Metabolites detected in human plasma drawn before a COVID-19 diagnosis (negative-ion LC-MS)

Banked plasma came from biobank participants who later tested positive for SARS-CoV-2, and was drawn before their diagnosis. This untargeted LC-MS/MS arm uses negative ionization, which favours acids such as free fatty acids, bile acids and sulfated or glucuronidated conjugates.

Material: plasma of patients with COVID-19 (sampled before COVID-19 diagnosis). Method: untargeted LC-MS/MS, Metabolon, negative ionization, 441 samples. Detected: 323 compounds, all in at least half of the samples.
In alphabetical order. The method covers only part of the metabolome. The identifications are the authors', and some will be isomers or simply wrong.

Molecule,Detected in
"1,5-Anhydroglucitol",441/441
1-Methyl-5-imidazolelactic acid,439/441
1-Methylhistidine,438/441
11-Ketoetiocholanolone glucuronide,227/441
11beta-Hydroxyandrosterone glucuronide,424/441
11beta-Hydroxyetiocholanolone glucuronide (tentative),276/441
"12,13-DiHOME",398/441
13-HODE or 9-HODE,437/441
16-Hydroxypalmitic acid,441/441
16alpha-Hydroxy-DHEA 3-sulfate,434/441
17alpha-Hydroxypregnanolone glucuronide,357/441
2'-Deoxyuridine,421/441
2'-O-Methyluridine,419/441
"2,3-Dihydroxy-2-methylbutyric acid",430/441
"2,3-Dihydroxy-5-methylthio-4-pentenoic acid (tentative)",441/441
2-Aminooctanoic acid,441/441
2-Hydroxy-3-methylvaleric acid,441/441
2-Hydroxyarachidic acid (tentative),441/441
2-Hydroxybehenic acid,439/441
2-Hydroxydecanoic acid,441/441
2-Hydroxyisocaproic acid,440/441
2-Hydroxylauric acid,406/441
2-Hydroxymyristic acid,332/441
2-Hydroxyoctanoic acid,441/441
2-Hydroxypalmitic acid,441/441
2-Hydroxysebacic acid,436/441
2-Hydroxystearic acid,441/441
2-O-Methylascorbic acid,441/441
2-Oxooctanoic acid,434/441
21-Hydroxypregnenolone disulfate,430/441
3-(3-Amino-3-carboxypropyl)uridine (tentative),437/441
3-(4-Hydroxyphenyl)lactic acid,441/441
3-Hydroxy-2-ethylpropionic acid,429/441
3-Hydroxydecanoic acid,441/441
3-Hydroxydodecanedioic acid (tentative),422/441
3-Hydroxydodecanoic acid,441/441
3-Hydroxyhexanoic acid,441/441
3-Hydroxyisovaleric acid,434/441
3-Hydroxyoctanoic acid,441/441
3-Hydroxyphenylacetylglutamine,344/441
3-Hydroxysebacic acid,430/441
3-Hydroxystearic acid,316/441
3-Methoxytyramine sulfate,422/441
3-Methyl-2-oxobutanoic acid,441/441
3-Methyl-2-oxopentanoic acid,441/441
3-Methylhistidine,441/441
3beta-Hydroxy-5-cholenoic acid,375/441
3beta-Hydroxy-5-cholestenoic acid,441/441
4-Acetamidobutanoic acid,441/441
4-Hydroxynonenal,356/441
4-Hydroxyphenylacetic acid,306/441
4-Hydroxyphenylpyruvic acid,433/441
4-Methoxyphenol sulfate,338/441
4-Methyl-2-oxopentanoic acid,441/441
4-Methylhexanoylglutamine,315/441
4-Pyridoxic acid,441/441
"5,6-Dihydrouridine",441/441
5-Hydroxyhexanoic acid,314/441
5-Hydroxyindole glucuronide,247/441
5-Hydroxyindole sulfate,393/441
5-Methyluridine,441/441
"5alpha-Androstane-3alpha,17beta-diol disulfate",271/441
"5alpha-Androstane-3alpha,17beta-diol monosulfate",385/441
"5alpha-Androstane-3beta,17alpha-diol disulfate",296/441
"5alpha-Androstane-3beta,17beta-diol disulfate",432/441
"5alpha-Androstane-3beta,17beta-diol monosulfate",349/441
"5alpha-Pregnane-3beta,20alpha-diol disulfate",436/441
"5alpha-Pregnane-3beta,20alpha-diol monosulfate",430/441
"5alpha-Pregnane-3beta,20beta-diol monosulfate",419/441
5alpha-Pregnane-diol disulfate,272/441
6-Bromotryptophan,441/441
6-Oxopiperidine-2-carboxylic acid,441/441
7alpha-Hydroxy-3-oxo-4-cholestenoic acid,441/441
8-Methoxykynurenic acid,424/441
"9,10-DiHOME",392/441
9-Hydroxystearic acid,386/441
Acisoga,437/441
Aconitic acid,441/441
Adenosine,364/441
Androstanediol monosulfate,350/441
Androstenediol disulfate,438/441
Androstenediol monosulfate,415/441
Androsterone glucuronide,426/441
Androsterone sulfate,438/441
Arachidonic acid,441/441
Azelaic acid,441/441
beta-Citrylglutamic acid,441/441
Butyric acid or Isobutyric acid,438/441
Butyrylglycine,314/441
C-Glycosyltryptophan,441/441
cAMP,411/441
Catechol glucuronide,231/441
Chenodeoxycholic acid,294/441
Cholic acid,413/441
"cis-3,4-Methyleneheptanoic acid",440/441
"cis-3,4-Methyleneheptanoylglycine",437/441
Citric acid,441/441
CMPF,441/441
CMPF (tentative),441/441
Corticosterone,247/441
Cortisol,435/441
Cortisone,431/441
Cortolone glucuronide,428/441
Cytidine,374/441
Decadienedioic acid (tentative),436/441
delta-CEHC,432/441
Deoxycholic acid glucuronide,423/441
DHA,441/441
DHEA sulfate,441/441
Dihydrothymine,441/441
Dihydrouracil,247/441
Docosanedioic acid,425/441
Dodecanedioic acid,441/441
Dopamine 3-O-sulfate,440/441
Dopamine 4-sulfate,396/441
Eicosanedioic acid,441/441
EPA,441/441
Epiandrosterone sulfate,437/441
Estrone sulfate,234/441
Etiocholanolone glucuronide,397/441
FA 10:0,441/441
FA 10:1,407/441
FA 10:1 (tentative),441/441
FA 11:1,441/441
FA 12:0,441/441
FA 12:1,435/441
FA 12:1 (tentative),437/441
FA 12:1;DC (tentative),431/441
FA 12:2 (tentative),441/441
FA 14:2 (tentative),441/441
FA 15:0,296/441
FA 16:1;DC (tentative),441/441
FA 16:2,441/441
FA 17:0,441/441
FA 17:1,441/441
FA 18:3,441/441
FA 19:0,441/441
FA 19:1,441/441
FA 20:0,441/441
FA 20:1,441/441
FA 20:1;DC (tentative),430/441
FA 20:2,441/441
FA 20:3,441/441
FA 22:1,441/441
FA 22:2,441/441
FA 22:3,399/441
FA 22:3 (tentative),292/441
FA 22:4,437/441
FA 22:5,441/441
FA 24:6,291/441
FA 6:0,362/441
FA 7:0,340/441
FA 8:0,431/441
gamma-CEHC,441/441
gamma-CEHC glucuronide (tentative),376/441
gamma-Glutamyltryptophan,435/441
gamma-Glutamyltyrosine,441/441
gamma-Glutamylvaline,441/441
Glycerol,441/441
Glycochenodeoxycholic acid,439/441
Glycochenodeoxycholic acid 3-sulfate,407/441
Glycochenodeoxycholic acid glucuronide,435/441
Glycocholenic acid sulfate (tentative),441/441
Glycocholic acid,441/441
Glycodeoxycholic acid,317/441
Glycodeoxycholic acid 3-sulfate,409/441
Glycohyocholic acid,358/441
Glycolithocholic acid,348/441
Glycolithocholic acid sulfate (tentative),436/441
Glycomuricholic acid (tentative),371/441
Glycoursodeoxycholic acid,439/441
Glycoursodeoxycholic acid sulfate,363/441
Hexadecanedioic acid,441/441
Hexanoylglutamine,441/441
Hexanoylglycine,352/441
Histidine,441/441
Homovanillic acid,354/441
Hydroxy-CMPF (tentative),441/441
Hyocholic acid,287/441
Hypoxanthine,436/441
Indole-3-carboxylic acid,346/441
Indoleacetic acid,441/441
Indoleacetylglutamine,358/441
Indolebutyric acid,387/441
Indolelactic acid,441/441
Indolepropionic acid,429/441
Indolepropionylglycine,278/441
Indoxyl sulfate,441/441
Inosine,377/441
Isobutyrylglycine,400/441
Isoleucylglycine,422/441
Isoursodeoxycholic acid,437/441
Isovaleric acid,416/441
Isovalerylglycine,413/441
Kynurenic acid,441/441
Lactic acid,441/441
Leucylglycine,382/441
Linoleic acid,441/441
Linoleoyl ethanolamide,426/441
Lithocholic acid sulfate,372/441
LPC 16:0 (tentative),441/441
LPE 18:0 (tentative),441/441
LPG 18:0,422/441
LPG 18:2 (tentative),434/441
LPI 16:0,438/441
LPI 18:0,441/441
LPI 18:1,441/441
LPI 18:2 (tentative),441/441
LPI 20:4 (tentative),441/441
LPS 18:0 (tentative),268/441
m-Tyramine sulfate,365/441
Malic acid,441/441
Mead acid,228/441
Metabolonic lactone sulfate,431/441
MG 16:1 (tentative),405/441
MG 18:1,439/441
MG 18:2,441/441
MG 18:3,332/441
MG 20:3,400/441
MG 20:4,422/441
MG 22:6,222/441
Myristic acid,441/441
N-Acetyl-2-aminooctanoic acid (tentative),441/441
N-Acetyl-beta-alanine,441/441
N-Acetylalanine,441/441
N-Acetylcitrulline,411/441
N-Acetylisoleucine,441/441
N-Acetylkynurenine,426/441
N-Acetylleucine,441/441
N-Acetylmethionine,441/441
N-Acetylphenylalanine,441/441
N-Acetyltaurine,441/441
N-Acetyltryptophan,441/441
N-Acetyltyrosine,436/441
N-Acetylvaline,441/441
N-Carbamoylvaline,366/441
N-delta-Acetylornithine,441/441
N-Formylanthranilic acid,429/441
N-Formylmethionine,441/441
N-Formylphenylalanine,432/441
N-Linoleoylglycine,349/441
N-Octanoylglycine,260/441
N-Oleoylserine,440/441
N-Oleoyltaurine,408/441
N-Palmitoylglycine,441/441
N-Palmitoylserine,368/441
N-Stearoylserine (tentative),422/441
N-Stearoyltaurine,412/441
N1-Methyl-2-pyridone-5-carboxamide,441/441
"N2,N5-Diacetylornithine",411/441
N6-Acetyllysine,441/441
N6-Carbamoylthreonyladenosine,439/441
N6-Methyladenosine,422/441
N6-Succinyladenosine,313/441
Nonadecanoic acid,441/441
Nonenedioic acid (tentative),292/441
Octadecadienedioic acid (tentative),438/441
Octadecanedioic acid,432/441
Octadecenedioic acid,441/441
Oleic acid or Vaccenic acid,441/441
Oleoyl ethanolamide,441/441
Oxalic acid,441/441
p-Cresol glucuronide (tentative),416/441
Palmitic acid,441/441
Palmitoleic acid,441/441
Pantoic acid,362/441
Pantothenic acid,441/441
Pentadecanoic acid,441/441
Phenol glucuronide,267/441
Phenol sulfate,441/441
Phenylacetic acid,402/441
Phenylacetylglutamic acid,340/441
Phenylacetylglutamine,441/441
Phenylacetylglycine,229/441
Phenylacetylmethionine,292/441
Phenylacetylthreonine,314/441
Phenyllactic acid,441/441
Phenylpyruvic acid,433/441
Picolinoylglycine,440/441
Pregnanediol-3-glucuronide,410/441
Pregnanolone sulfate or Allopregnanolone sulfate,286/441
Pregnenediol sulfate (tentative),441/441
Pregnenetriol disulfate (tentative),437/441
Pregnenetriol sulfate (tentative),438/441
Pregnenolone sulfate,436/441
Pristanic acid,300/441
Proline,441/441
Propionylglycine,395/441
Pseudouridine,441/441
Pyroglutamic acid,441/441
Pyruvic acid,441/441
S-Adenosylhomocysteine,393/441
S-Methylcysteine,441/441
Sebacic acid,434/441
Stearic acid,441/441
Stearidonic acid,441/441
Suberic acid,405/441
Taurochenodeoxycholic acid,427/441
Taurochenodeoxycholic acid 3-sulfate,316/441
Taurocholenate sulfate (tentative),438/441
Taurocholic acid,394/441
Taurodeoxycholic acid,357/441
Taurodeoxycholic acid 3-sulfate,344/441
Taurolithocholic acid 3-sulfate,414/441
Tauromuricholic acid,239/441
Tetradecadienedioic acid (tentative),436/441
Tetradecanedioic acid,438/441
Tetrahydrocortisol glucuronide,430/441
Tetrahydrocortisone glucuronide,410/441
Thyroxine,441/441
trans-2-Hexenoylglycine,323/441
Tridecenedioic acid (tentative),441/441
Tyramine O-sulfate,434/441
Tyrosine,441/441
Undecanedioic acid,438/441
Uric acid,441/441
Uridine,441/441
Ursodeoxycholic acid,363/441
Valylglycine,385/441
Vanillactic acid,436/441
Vanillic alcohol sulfate,346/441
Vanillylmandelic acid,441/441
Xanthurenic acid,407/441

Free and dicarboxylic fatty acids, conjugated bile acids and a large set of sulfated steroids, such as DHEA sulfate and androsterone sulfate, make up much of the list. Gut-microbial products such as indolepropionic acid, indoxyl sulfate and phenylacetylglutamine are also present. Pyrimidine nucleosides including uridine, cytidine and pseudouridine are detected as well.